== MLP1 (Protein MLP1 homolog), Chaetomium thermophilum ==

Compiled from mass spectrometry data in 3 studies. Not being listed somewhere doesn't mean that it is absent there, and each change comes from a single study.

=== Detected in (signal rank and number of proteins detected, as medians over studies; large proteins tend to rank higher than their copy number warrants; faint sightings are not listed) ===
* mycelium: no. 170 of 3700 (1 study)
* cultured cells: no. 1200 of 5000 (1 study)

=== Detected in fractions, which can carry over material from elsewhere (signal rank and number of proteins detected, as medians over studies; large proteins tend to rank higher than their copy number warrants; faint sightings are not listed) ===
* cultured cells, high-molecular-weight SEC fractions: no. 400 of 3000 (1 study)